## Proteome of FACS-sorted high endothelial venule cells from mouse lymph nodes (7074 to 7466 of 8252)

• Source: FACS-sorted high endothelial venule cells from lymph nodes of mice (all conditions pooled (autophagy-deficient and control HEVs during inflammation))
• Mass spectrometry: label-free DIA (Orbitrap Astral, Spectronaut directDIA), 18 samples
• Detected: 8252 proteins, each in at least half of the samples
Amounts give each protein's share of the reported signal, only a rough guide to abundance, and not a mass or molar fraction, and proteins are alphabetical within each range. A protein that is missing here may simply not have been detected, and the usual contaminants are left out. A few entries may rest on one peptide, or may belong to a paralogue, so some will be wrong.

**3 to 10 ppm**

| symbol | accession | protein |
| --- | --- | --- |
| Abcc9 | P70170 | ATP-binding cassette sub-family C member 9 |
| Acd | Q5EE38 | Adrenocortical dysplasia protein |
| Alkbh7 | Q9D6Z0 | Alpha-ketoglutarate-dependent dioxygenase alkB homolog 7, mitochondrial |
| Amotl2 | Q8K371 | Angiomotin-like protein 2 |
| Ankrd10 | Q99LW0 | Ankyrin repeat domain-containing protein 10 |
| Apon | G3X9D6 | Apolipoprotein N |
| Arfip2 | Q8K221 | Arfaptin-2 |
| Atn1 | O35126 | Atrophin-1 |
| B3galt4 | Q9Z0F0 | Beta-1,3-galactosyltransferase 4 |
| Bank1 | Q80VH0 | B-cell scaffold protein with ankyrin repeats |
| Bbip1 | J3QMK2 | BBSome interacting protein 1 |
| Bloc1s6 | Q9R0C0 | Biogenesis of lysosome-related organelles complex 1 subunit 6 |
| Bltp3a | B2KF50 | UHRF1 (ICBP90) binding protein 1 |
| Bod1 | Q5SQY2 | Biorientation of chromosomes in cell division protein 1 |
| C1s1 | Q8CG14 | Complement C1s-1 subcomponent |
| Cap2 | Q9CYT6 | Adenylyl cyclase-associated protein 2 |
| Carnmt1 | Q80UY1 | Carnosine N-methyltransferase |
| Ccdc174 | Q3U155 | Coiled-coil domain-containing protein 174 |
| Cep131 | Q62036 | Centrosomal protein of 131 kDa |
| Cep78 | Q6IRU7 | Centrosomal protein of 78 kDa |
| Cflar | O35732 | CASP8 and FADD-like apoptosis regulator |
| Churc1 | Q6DG52 | Protein Churchill |
| Clk2 | O35491 | Dual specificity protein kinase CLK2 |
| Clk4 | O35493 | Dual specificity protein kinase CLK4 |
| Coq5 | Q9CXI0 | 2-methoxy-6-polyprenyl-1,4-benzoquinol methylase, mitochondrial |
| Csgalnact1 | Q8BJQ9 | Chondroitin sulfate N-acetylgalactosaminyltransferase 1 |
| Cuedc2 | Q9CXX9 | CUE domain-containing protein 2 |
| Cyth4 | Q80YW0 | Cytohesin-4 |
| Dcn | P28654 | Decorin |
| Dctpp1 | Q9QY93 | dCTP pyrophosphatase 1 |
| Dhx40 | Q6PE54 | Probable ATP-dependent RNA helicase DHX40 |
| Dmwd | Q08274 | Dystrophia myotonica WD repeat-containing protein |
| Dph2 | Q9CR25 | 2-(3-amino-3-carboxypropyl)histidine synthase subunit 2 |
| Eef2kmt | Q3UZW7 | Protein-lysine N-methyltransferase EEF2KMT |
| Elane | Q3UP87 | Neutrophil elastase |
| Elovl1 | Q9JLJ5 | Very long chain fatty acid elongase 1 |
| Elp6 | Q8BK75 | Elongator complex protein 6 |
| Erf | P70459 | ETS domain-containing transcription factor ERF |
| Eri1 | Q7TMF2 | 3'-5' exoribonuclease 1 |
| Exd2 | Q8VEG4 | Exonuclease 3'-5' domain-containing protein 2 |
| Fam13c | Q9DBR2 | Protein FAM13C |
| Fbln2 | P37889 | Fibulin-2 |
| Fbxo11 | Q7TPD1 | F-box only protein 11 |
| Fbxo28 | Q8BIG4 | F-box only protein 28 |
| Fbxw11 | Q5SRY7 | F-box/WD repeat-containing protein 11 |
| Fgf1 | P61148 | Fibroblast growth factor 1 |
| Fitm2 | P59266 | Acyl-coenzyme A diphosphatase FITM2 |
| Fra10ac1 | Q8BP78 | Protein FRA10AC1 homolog |
| Gas2l1 | Q8JZP9 | GAS2-like protein 1 |
| Gcat | O88986 | 2-amino-3-ketobutyrate coenzyme A ligase, mitochondrial |
| Gdpd5 | Q640M6 | Glycerophosphodiester phosphodiesterase domain-containing protein 5 |
| Gdpgp1 | Q3TLS3 | GDP-D-glucose phosphorylase 1 |
| Gga2 | Q6P5E6 | ADP-ribosylation factor-binding protein GGA2 |
| Gp9 | O88186 | Platelet glycoprotein IX |
| Gpam | Q61586 | Glycerol-3-phosphate acyltransferase 1, mitochondrial |
| Gpat3 | Q8C0N2 | Glycerol-3-phosphate acyltransferase 3 |
| Gskip | Q8BGR8 | GSK3B-interacting protein |
| Haus2 | Q9CQS9 | HAUS augmin-like complex subunit 2 |
| Hectd4 | E9Q2E4 | HECT domain E3 ubiquitin protein ligase 4 |
| Hecw2 | Q6I6G8 | E3 ubiquitin-protein ligase HECW2 |
| Homer1 | Q9Z2Y3 | Homer protein homolog 1 |
| Ighv6-3 | A0A075B5T2 | Immunoglobulin heavy variable 6-3 |
| Igkv6-25 | A0A140T8N7 | Immunoglobulin kappa chain variable 6-25 |
| Iglc1 | P01843 | Ig lambda-1 chain C region |
| Inafm2 | A0A1L1STD6 | InaF motif containing 2 |
| Irgq | Q8VIM9 | Immunity-related GTPase family Q protein |
| Itgb5 | O70309 | Integrin beta-5 |
| Jmjd8 | Q3TA59 | JmjC domain-containing protein 8 |
| Kmt2d | Q6PDK2 | Histone-lysine N-methyltransferase 2D |
| Lin7a | Q8JZS0 | Protein lin-7 homolog A |
| Lsg1 | Q3UM18 | Large subunit GTPase 1 homolog |
| Lyrm2 | Q8R033 | LYR motif-containing protein 2 |
| Map3k7 | Q62073 | Mitogen-activated protein kinase kinase kinase 7 |
| Mapk7 | Q9WVS8 | Mitogen-activated protein kinase 7 |
| Mbp | P04370 | Myelin basic protein |
| Mbtps2 | Q8CHX6 | Membrane-bound transcription factor site-2 protease |
| Meak7 | Q8K0P3 | MTOR-associated protein MEAK7 |
| Med7 | Q9CZB6 | Mediator of RNA polymerase II transcription subunit 7 |
| Mest | Q07646 | Mesoderm-specific transcript protein |
| Mmaa | Q8C7H1 | Methylmalonic aciduria type A homolog, mitochondrial |
| Mtmr3 | Q8K296 | Phosphatidylinositol-3,5-bisphosphate 3-phosphatase MTMR3 |
| Mtrfr | Q80VP5 | Mitochondrial translation release factor in rescue |
| Myo9a | Q8C170 | Unconventional myosin-IXa |
| Nbeal2 | Q6ZQA0 | Neurobeachin-like protein 2 |
| Nbn | Q9R207 | Nibrin |
| Ncf2 | O70145 | Neutrophil cytosol factor 2 |
| Ncoa2 | Q61026 | Nuclear receptor coactivator 2 |
| Ndufaf7 | Q9CWG8 | Protein arginine methyltransferase NDUFAF7, mitochondrial |
| Nemp2 | Q8CB65 | Nuclear envelope integral membrane protein 2 |
| Nmnat3 | Q99JR6 | Nicotinamide/nicotinic acid mononucleotide adenylyltransferase 3 |
| Nrde2 | Q80XC6 | Nuclear exosome regulator NRDE2 |
| Nt5dc2 | A0A2I3BR81 | 5'-nucleotidase domain containing 2 |
| Nxpe2 | Q3U095 | NXPE family member 2 |
| Ogg1 | O08760 | N-glycosylase/DNA lyase |
| Olfml3 | Q8BK62 | Olfactomedin-like protein 3 |
| Osbpl10 | S4R1M9 | Oxysterol-binding protein-related protein 10 |
| Pafah2 | Q8VDG7 | Platelet-activating factor acetylhydrolase 2, cytoplasmic |
| Pgpep1 | Q9ESW8 | Pyroglutamyl-peptidase 1 |
| Phkb | Q7TSH2 | Phosphorylase b kinase regulatory subunit beta |
| Phlda3 | Q9WV95 | Pleckstrin homology-like domain family A member 3 |
| Pola1 | P33609 | DNA polymerase alpha catalytic subunit |
| Polr3h | Q9D2C6 | DNA-directed RNA polymerase III subunit RPC8 |
| Prdm10 | Q3UTQ7 | PR domain zinc finger protein 10 |
| Prox1 | P48437 | Prospero homeobox protein 1 |
| Prpf40b | Q80W14 | Pre-mRNA-processing factor 40 homolog B |
| Ptcd2 | Q8R3K3 | Pentatricopeptide repeat-containing protein 2, mitochondrial |
| Ptprcap | Q64697 | Protein tyrosine phosphatase receptor type C-associated protein |
| Pxmp2 | P42925 | Peroxisomal membrane protein 2 |
| Rab11a | P62492 | Ras-related protein Rab-11A |
| Rab17 | P35292 | Ras-related protein Rab-17 |
| Rab19 | P35294 | Ras-related protein Rab-19 |
| Rbm38 | Q62176 | RNA-binding protein 38 |
| Rc3h1 | Q4VGL6 | Roquin-1 |
| Rcbtb2 | Q99LJ7 | RCC1 and BTB domain-containing protein 2 |
| Reck | Q9Z0J1 | Reversion-inducing cysteine-rich protein with Kazal motifs |
| Retn | Q99P87 | Resistin |
| Retnlg | Q8K426 | Resistin-like gamma |
| Rida | P52760 | 2-iminobutanoate/2-iminopropanoate deaminase |
| Rnf167 | Q91XF4 | E3 ubiquitin-protein ligase RNF167 |
| Rreb1 | Q3UH06 | Ras-responsive element-binding protein 1 |
| Rrp36 | Q3UFY0 | Ribosomal RNA processing protein 36 homolog |
| Rsbn1l | D3Z0K6 | Round spermatid basic protein 1-like |
| Secisbp2l | Q6A098 | Selenocysteine insertion sequence-binding protein 2-like |
| Sell | P18337 | L-selectin |
| Sema6b | O54951 | Semaphorin-6B |
| Sgpp1 | Q9JI99 | Sphingosine-1-phosphate phosphatase 1 |
| Sirt1 | Q923E4 | NAD-dependent protein deacetylase sirtuin-1 |
| Skap2 | Q3UND0 | Src kinase-associated phosphoprotein 2 |
| Slc25a19 | Q9DAM5 | Mitochondrial thiamine pyrophosphate carrier |
| Slc43a1 | Q8BSM7 | Large neutral amino acids transporter small subunit 3 |
| Slc66a3 | Q8C6U2 | Solute carrier family 66 member 3 |
| Slc7a1 | Q09143 | High affinity cationic amino acid transporter 1 |
| Smap | Q9R0P4 | Small acidic protein |
| Smg7 | Q5RJH6 | Nonsense-mediated mRNA decay factor SMG7 |
| Smyd5 | Q3TYX3 | Protein-lysine N-trimethyltransferase SMYD5 |
| Snx20 | Q9D2Y5 | Sorting nexin-20 |
| Snx21 | Q3UR97 | Sorting nexin-21 |
| Srfbp1 | Q9CZ91 | Serum response factor-binding protein 1 |
| Stk16 | O88697 | Serine/threonine-protein kinase 16 |
| Sugp2 | Q8CH09 | SURP and G-patch domain-containing protein 2 |
| Surf2 | P09926 | Surfeit locus protein 2 |
| Tal1 | P22091 | T-cell acute lymphocytic leukemia protein 1 homolog |
| Tarbp2 | P97473 | RISC-loading complex subunit TARBP2 |
| Tbc1d23 | Q8K0F1 | TBC1 domain family member 23 |
| Terf1 | P70371 | Telomeric repeat-binding factor 1 |
| Thap1 | Q8CHW1 | THAP domain-containing protein 1 |
| Tmem143 | Q8VD26 | Transmembrane protein 143 |
| Tmem50b | Q9D1X9 | Transmembrane protein 50B |
| Tmem94 | Q7TSH8 | Transmembrane protein 94 |
| Trim30d | E9PWL0 | Tripartite motif-containing 30D |
| Tspyl1 | O88852 | Testis-specific Y-encoded-like protein 1 |
| Tti1 | Q91V83 | TELO2-interacting protein 1 homolog |
| Tulp3 | O88413 | Tubby-related protein 3 |
| Ube2c | Q9D1C1 | Ubiquitin-conjugating enzyme E2 C |
| Unc119 | Q9Z2R6 | Protein unc-119 homolog A |
| Unc5b | Q8K1S3 | Netrin receptor UNC5B |
| Usp30 | Q3UN04 | Ubiquitin carboxyl-terminal hydrolase 30 |
| Vhl | P40338 | von Hippel-Lindau disease tumor suppressor |
| Vps8 | Q0P5W1 | Vacuolar protein sorting-associated protein 8 homolog |
| Wdr55 | Q9CX97 | WD repeat-containing protein 55 |
| Wdr89 | Q9D0R9 | WD repeat-containing protein 89 |
| Wwp2 | Q9DBH0 | NEDD4-like E3 ubiquitin-protein ligase WWP2 |
| Xiap | Q60989 | E3 ubiquitin-protein ligase XIAP |
| Xpo6 | Q924Z6 | Exportin-6 |
| Zbtb46 | Q8BID6 | Zinc finger and BTB domain-containing protein 46 |
| Zfp729a | Q4QQP3 | Zinc finger protein 729a |
| Zfyve9 | A2A8R0 | Zinc finger FYVE domain-containing protein |

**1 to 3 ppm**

| symbol | accession | description |
| --- | --- | --- |
| 2310061I04Rik | B8JJ69 | RIKEN cDNA 2310061I04 gene |
| Abcc3 | B2RX12 | ATP-binding cassette sub-family C member 3 |
| Abhd2 | Q9QXM0 | Monoacylglycerol lipase ABHD2 |
| Adat2 | Q6P6J0 | tRNA-specific adenosine deaminase 2 |
| Aff4 | Q9ESC8 | AF4/FMR2 family member 4 |
| Aig1 | Q9D8B1 | Androgen-induced gene 1 protein |
| Ak4 | Q9WUR9 | Adenylate kinase 4, mitochondrial |
| Ak6 | Q8VCP8 | Adenylate kinase isoenzyme 6 |
| Aktip | Q64362 | AKT-interacting protein |
| Angpt2 | O35608 | Angiopoietin-2 |
| Ap5z1 | Q3U829 | AP-5 complex subunit zeta-1 |
| Apoc3 | P33622 | Apolipoprotein C-III |
| Apoc4 | Q61268 | Apolipoprotein C-IV |
| Arhgap4 | B1AUY3 | Rho GTPase activating protein 4 |
| Arhgap5 | P97393 | Rho GTPase-activating protein 5 |
| Arhgef3 | Q91X46 | Rho guanine nucleotide exchange factor 3 |
| Ark2n | Q8BH50 | Protein ARK2N |
| Armt1 | A6H630 | Damage-control phosphatase ARMT1 |
| Atp11b | Q6DFW5 | Phospholipid-transporting ATPase IF |
| Bcl2l11 | O54918 | Bcl-2-like protein 11 |
| Blzf1 | Q8R2X8 | Golgin-45 |
| Bmp10 | Q9R229 | Bone morphogenetic protein 10 |
| C1qa | P98086 | Complement C1q subcomponent subunit A |
| Ccdc69 | Q3TCJ8 | Coiled-coil domain-containing protein 69 |
| Ccdc9b | A3KGF9 | Coiled-coil domain-containing protein 9B |
| Ccnd3 | P30282 | G1/S-specific cyclin-D3 |
| Ccsap | Q8QZT2 | Centriole, cilia and spindle-associated protein |
| Cdan1 | Q8CC12 | Codanin-1 |
| Cdca8 | Q8BHX3 | Borealin |
| Cdt1 | Q8R4E9 | DNA replication factor Cdt1 |
| Cebpzos | Q8BTE5 | Protein CEBPZOS |
| Cep120 | Q7TSG1 | Centrosomal protein of 120 kDa |
| Cep152 | A2AUM9 | Centrosomal protein of 152 kDa |
| Chaf1a | Q9QWF0 | Chromatin assembly factor 1 subunit A |
| Clec3b | P43025 | Tetranectin |
| Cln6 | Q3U466 | Ceroid-lipofuscinosis, neuronal 6 |
| Cnnm3 | Q32NY4 | Metal transporter CNNM3 |
| Cnot4 | Q8BT14 | CCR4-NOT transcription complex subunit 4 |
| Coq10a | A0A1W2P7J1 | Coenzyme Q10A |
| Coro2a | Q8C0P5 | Coronin-2A |
| Cpe | Q00493 | Carboxypeptidase E |
| Cpeb2 | Q812E0 | Cytoplasmic polyadenylation element-binding protein 2 |
| Crbn | Q8C7D2 | Protein cereblon |
| Crisp1 | Q03401 | Cysteine-rich secretory protein 1 |
| Cry1 | P97784 | Cryptochrome-1 |
| Csgalnact2 | Q8C1F4 | Chondroitin sulfate N-acetylgalactosaminyltransferase 2 |
| Ctla2b | P12400 | Protein CTLA-2-beta |
| Cxxc5 | Q91WA4 | CXXC-type zinc finger protein 5 |
| Cybb | Q61093 | NADPH oxidase 2 |
| Cyp26b1 | Q811W2 | Cytochrome P450 26B1 |
| Cyp2b10 | P12791 | Cytochrome P450 2B10 |
| Cyp2j9 | Q924D1 | Cytochrome P450 CYP2J9 |
| Cytl1 | A1E5L0 | Cytokine-like 1 |
| Dhx32 | Q8BZS9 | Putative pre-mRNA-splicing factor ATP-dependent RNA helicase DHX32 |
| Dis3l | Q8C0S1 | DIS3-like exonuclease 1 |
| Dnajb14 | Q149L6 | DnaJ homolog subfamily B member 14 |
| Dock11 | A2AF47 | Dedicator of cytokinesis protein 11 |
| Dph1 | Q5NCQ5 | 2-(3-amino-3-carboxypropyl)histidine synthase subunit 1 |
| Dusp12 | Q9D0T2 | Dual specificity protein phosphatase 12 |
| Dvl2 | Q60838 | Segment polarity protein dishevelled homolog DVL-2 |
| Ednrb | P48302 | Endothelin receptor type B |
| Efcab14 | Q8BGQ6 | EF-hand calcium-binding domain-containing protein 14 |
| Ell | O08856 | RNA polymerase II elongation factor ELL |
| Epc1 | Q8C9X6 | Enhancer of polycomb homolog 1 |
| Fam174a | Q9D3L0 | Membrane protein FAM174A |
| Fam219a | Q9D772 | Protein FAM219A |
| Fap | P97321 | Prolyl endopeptidase FAP |
| Farp2 | Q91VS8 | FERM, ARHGEF and pleckstrin domain-containing protein 2 |
| Fbh1 | Q8K2I9 | F-box DNA helicase 1 |
| Fbxw8 | Q8BIA4 | F-box/WD repeat-containing protein 8 |
| Ferry3 | Q91YN0 | FERRY endosomal RAB5 effector complex subunit 3 |
| Fgd2 | Q8BY35 | FYVE, RhoGEF and PH domain-containing protein 2 |
| Fgr | P14234 | Tyrosine-protein kinase Fgr |
| Fkbp14 | P59024 | Peptidyl-prolyl cis-trans isomerase FKBP14 |
| Gid4 | Q9CPY6 | Glucose-induced degradation protein 4 homolog |
| Gng7 | Q61016 | Guanine nucleotide-binding protein G(I)/G(S)/G(O) subunit gamma-7 |
| Gpx8 | Q9D7B7 | Probable glutathione peroxidase 8 |
| Gramd1a | Q8VEF1 | Protein Aster-A |
| Gse1 | Q3U3C9 | Genetic suppressor element 1 |
| Gucy1a1 | Q9ERL9 | Guanylate cyclase soluble subunit alpha-1 |
| Gucy1a2 | F8VQK3 | guanylate cyclase |
| H2-DMb1 | P35737 | Class II histocompatibility antigen, M beta 1 chain |
| Haus4 | Q8BFT2 | HAUS augmin-like complex subunit 4 |
| Haus7 | Q8BKT8 | HAUS augmin-like complex subunit 7 |
| Hck | P08103 | Tyrosine-protein kinase HCK |
| Hells | Q60848 | Lymphocyte-specific helicase |
| Herc2 | Q4U2R1 | E3 ubiquitin-protein ligase HERC2 |
| Hpd | P49429 | 4-hydroxyphenylpyruvate dioxygenase |
| Igkv4-91 | P01680 | Ig kappa chain V-IV region S107B |
| Ino80e | D3Z3H0 | INO80 complex subunit E |
| Inpp5f | Q8CDA1 | Phosphatidylinositide phosphatase SAC2 |
| Kif16b | B1AVY7 | Kinesin-like protein KIF16B |
| Kif3a | P28741 | Kinesin-like protein KIF3A |
| Kitlg | P20826 | Kit ligand |
| Klhdc4 | Q921I2 | Kelch domain-containing protein 4 |
| Large1 | Q9Z1M7 | Xylosyl- and glucuronyltransferase LARGE1 |
| Lef1 | P27782 | Lymphoid enhancer-binding factor 1 |
| Leng1 | Q9DB98 | Leukocyte receptor cluster member 1 homolog |
| Lin54 | Q571G4 | Protein lin-54 homolog |
| Lin9 | Q8C735 | Protein lin-9 homolog |
| Lrif1 | Q8CDD9 | Ligand-dependent nuclear receptor-interacting factor 1 |
| Lrrc58 | Q3UGP9 | Leucine-rich repeat-containing protein 58 |
| Lrrk1 | Q3UHC2 | Leucine-rich repeat serine/threonine-protein kinase 1 |
| Maco1 | Q7TQE6 | Macoilin |
| Madd | Q80U28 | MAP kinase-activating death domain protein |
| Maged2 | Q9ER67 | MAGE family member D2 |
| Manea | Q6NXH2 | Glycoprotein endo-alpha-1,2-mannosidase |
| Mars2 | Q499X9 | Methionine--tRNA ligase, mitochondrial |
| Mblac1 | Q8BWY4 | Metallo-beta-lactamase domain-containing protein 1 |
| Mblac2 | Q8BL86 | Acyl-coenzyme A thioesterase MBLAC2 |
| Megf10 | Q6DIB5 | Multiple epidermal growth factor-like domains protein 10 |
| Mid1 | O70583 | E3 ubiquitin-protein ligase Midline-1 |
| Mpnd | Q3TV65 | MPN domain-containing protein |
| Mroh1 | E0CZ22 | Maestro heat-like repeat-containing protein family member 1 |
| Msl3 | Q9WVG9 | MSL complex subunit 3 |
| mt-Co3 | P00416 | Cytochrome c oxidase subunit 3 |
| Mtln | Q8BT35 | Mitoregulin |
| Mtmr14 | Q8VEL2 | Phosphatidylinositol-3,5-bisphosphate 3-phosphatase MTMR14 |
| Ncapd2 | Q8K2Z4 | Condensin complex subunit 1 |
| Ncapd3 | Q6ZQK0 | Condensin-2 complex subunit D3 |
| Ncaph | Q8C156 | Condensin complex subunit 2 |
| Nckap1l | Q8K1X4 | Nck-associated protein 1-like |
| Ndst2 | P52850 | Bifunctional heparan sulfate N-deacetylase/N-sulfotransferase 2 |
| Nek6 | Q9ES70 | Serine/threonine-protein kinase Nek6 |
| Nfatc2 | Q60591 | Nuclear factor of activated T-cells, cytoplasmic 2 |
| Nfatc2ip | O09130 | NFATC2-interacting protein |
| Nfatc4 | Q8K120 | Nuclear factor of activated T-cells, cytoplasmic 4 |
| Nfx1 | B1AY10 | Transcriptional repressor NF-X1 |
| Nipa1 | Q8BHK1 | Magnesium transporter NIPA1 |
| Nkrf | Q8BY02 | NF-kappa-B-repressing factor |
| Nle1 | Q8VEJ4 | Notchless protein homolog 1 |
| Nom1 | Q3UFM5 | Nucleolar MIF4G domain-containing protein 1 |
| Nrbf2 | Q8VCQ3 | Nuclear receptor-binding factor 2 |
| Ntan1 | Q64311 | Protein N-terminal asparagine amidohydrolase |
| Ogfrl1 | Q8VE52 | Opioid growth factor receptor-like protein 1 |
| Orc3 | Q9JK30 | Origin recognition complex subunit 3 |
| Osbpl7 | A2A716 | Oxysterol-binding protein |
| P04941 | P04941 | Ig kappa chain V-VI region NQ2-48.2.2 |
| Parvg | Q9ERD8 | Gamma-parvin |
| Pbx3 | O35317 | Pre-B-cell leukemia transcription factor 3 |
| Pde4d | Q01063 | 3',5'-cyclic-AMP phosphodiesterase 4D |
| Pdgfrb | P05622 | Platelet-derived growth factor receptor beta |
| Pdzd11 | Q9CZG9 | PDZ domain-containing protein 11 |
| Pex26 | Q8BGI5 | Peroxisome assembly protein 26 |
| Phaf1 | Q922R1 | Phagosome assembly factor 1 |
| Pigh | Q5M9N4 | Phosphatidylinositol N-acetylglucosaminyltransferase subunit H |
| Pmf1 | Q9CPV5 | Polyamine-modulated factor 1 |
| Poc1b | Q8BHD1 | POC1 centriolar protein homolog B |
| Polr1g | Q76KJ5 | DNA-directed RNA polymerase I subunit RPA34 |
| Ppcdc | Q8BZB2 | Phosphopantothenoylcysteine decarboxylase |
| Prg3 | Q9JL95 | Proteoglycan 3 |
| Prr12 | E9PYL2 | Proline-rich protein 12 |
| Ptp4a3 | Q9D658 | Protein tyrosine phosphatase type IVA 3 |
| R3hcc1l | Q8BJM3 | Coiled-coil domain-containing protein R3HCC1L |
| Rabepk | Q8VCH5 | Rab9 effector protein with kelch motifs |
| Ralgds | Q03385 | Ral guanine nucleotide dissociation stimulator |
| Rbmx2 | Q8R0F5 | RNA-binding motif protein, X-linked 2 |
| Recql | Q9Z129 | ATP-dependent DNA helicase Q1 |
| Rest | Q8VIG1 | RE1-silencing transcription factor |
| Rhbdd2 | Q8VEK2 | Rhomboid domain-containing protein 2 |
| Rhpn2 | Q8BWR8 | Rhophilin-2 |
| Rif1 | Q6PR54 | Telomere-associated protein RIF1 |
| Rnf135 | Q9CWS1 | E3 ubiquitin-protein ligase RNF135 |
| Rnft1 | Q9DCN7 | E3 ubiquitin-protein ligase RNFT1 |
| Rpusd4 | Q9CWX4 | Pseudouridylate synthase RPUSD4, mitochondrial |
| Scamp5 | Q9JKD3 | Secretory carrier-associated membrane protein 5 |
| Sema3f | O88632 | Semaphorin-3F |
| Serpina6 | Q06770 | Corticosteroid-binding globulin |
| Serpinf2 | Q61247 | Alpha-2-antiplasmin |
| Setx | A2AKX3 | Probable helicase senataxin |
| Sh3pxd2a | O89032 | SH3 and PX domain-containing protein 2A |
| Slc17a5 | Q8BN82 | Sialin |
| Slc22a5 | Q9Z0E8 | Organic cation/carnitine transporter 2 |
| Slc30a5 | Q8R4H9 | Proton-coupled zinc antiporter SLC30A5 |
| Slc31a1 | Q8K211 | High affinity copper uptake protein 1 |
| Slc36a2 | Q8BHK3 | Proton-coupled amino acid transporter 2 |
| Slc4a4 | O88343 | Electrogenic sodium bicarbonate cotransporter 1 |
| Slc8b1 | Q925Q3 | Mitochondrial sodium/calcium exchanger protein |
| Slpi | P97430 | Antileukoproteinase |
| Smurf2 | A2A5Z6 | E3 ubiquitin-protein ligase SMURF2 |
| Smyd3 | Q9CWR2 | Histone-lysine N-methyltransferase SMYD3 |
| Snupn | Q80W37 | Snurportin-1 |
| Snx8 | Q8CFD4 | Sorting nexin-8 |
| Spats2l | Q91WJ7 | SPATS2-like protein |
| Srr | Q9QZX7 | Serine racemase |
| St8sia4 | Q64692 | CMP-N-acetylneuraminate-poly-alpha-2,8-sialyltransferase |
| Stard13 | Q923Q2 | StAR-related lipid transfer protein 13 |
| Stk26 | Q99JT2 | Serine/threonine-protein kinase 26 |
| Tango2 | P54797 | Transport and Golgi organization 2 homolog |
| Tasp1 | Q8R1G1 | Threonine aspartase 1 |
| Tbc1d10c | Q8C9V1 | Carabin |
| Tbc1d30 | Q69ZT9 | TBC1 domain family member 30 |
| Tbpl1 | P62340 | TATA box-binding protein-like 1 |
| Tdp2 | Q9JJX7 | Tyrosyl-DNA phosphodiesterase 2 |
| Telo2 | Q9DC40 | Telomere length regulation protein TEL2 homolog |
| Tle4 | Q62441 | Transducin-like enhancer protein 4 |
| Tmem252 | Q8C353 | Transmembrane protein 252 |
| Tmem268 | Q8R239 | Transmembrane protein 268 |
| Tmem35b | Q3U0Y2 | Transmembrane protein 35B |
| Tmem62 | Q8BXJ9 | Transmembrane protein 62 |
| Tnk2 | O54967 | Activated CDC42 kinase 1 |
| Tnrc6c | Q3UHC0 | Trinucleotide repeat-containing gene 6C protein |
| Tprn | A2AI08 | Taperin |
| Trpc4ap | Q9JLV2 | Short transient receptor potential channel 4-associated protein |
| Tsen54 | Q8C2A2 | tRNA-splicing endonuclease subunit Sen54 |
| Tshz2 | Q68FE9 | Teashirt homolog 2 |
| Ttc17 | E9PVB5 | Tetratricopeptide repeat protein 17 |
| Ttl | P38585 | Tubulin--tyrosine ligase |
| Tusc1 | Q673H1 | Tumor suppressor candidate gene 1 protein homolog |
| Tut4 | B2RX14 | Terminal uridylyltransferase 4 |
| Txlng | Q8BHN1 | Gamma-taxilin |
| Tyw5 | A2RSX7 | tRNA wybutosine-synthesizing protein 5 |
| Ube2e3 | P52483 | Ubiquitin-conjugating enzyme E2 E3 |
| Ube3b | Q9ES34 | Ubiquitin-protein ligase E3B |
| Ulk3 | Q3U3Q1 | Serine/threonine-protein kinase ULK3 |
| Uqcc5 | Q8C1Q6 | Ubiquinol-cytochrome c reductase complex assembly factor 5 |
| Usp16 | Q99LG0 | Ubiquitin carboxyl-terminal hydrolase 16 |
| Utp25 | Q8BTT6 | U3 small nucleolar RNA-associated protein 25 homolog |
| Vldlr | P98156 | Very low-density lipoprotein receptor |
| Wdr4 | Q9EP82 | tRNA (guanine-N(7)-)-methyltransferase non-catalytic subunit WDR4 |
| Wdr41 | Q3UDP0 | WD repeat-containing protein 41 |
| Wdr47 | Q8CGF6 | WD repeat-containing protein 47 |
| Wrap53 | Q8VC51 | Telomerase Cajal body protein 1 |
| Yipf2 | Q99LP8 | Protein YIPF2 |
| Zcchc9 | Q8R1J3 | Zinc finger CCHC domain-containing protein 9 |
| Zfpm1 | O35615 | Zinc finger protein ZFPM1 |